== Bos taurus HSD17B8, (3R)-3-hydroxyacyl-CoA dehydrogenase ==

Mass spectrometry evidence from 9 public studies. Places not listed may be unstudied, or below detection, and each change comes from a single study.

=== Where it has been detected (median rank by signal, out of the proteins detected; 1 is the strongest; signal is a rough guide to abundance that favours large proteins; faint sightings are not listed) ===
- sperm [#640 of 1700 (3 studies, 560 to 1000)]
- kidney [#1400 of 5200 (1 study)]
- rumen epithelium [#1200 of 3000 (1 study)]
- submandibular gland [#1400 of 3100 (1 study)]
- anterior pituitary [#2200 of 3800 (1 study)]
- arcuate nucleus [#3000 of 4300 (1 study)]

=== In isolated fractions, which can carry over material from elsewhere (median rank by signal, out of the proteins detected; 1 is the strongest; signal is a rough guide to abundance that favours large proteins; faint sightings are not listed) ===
- heart, mitochondria [#180 of 3500 (1 study)]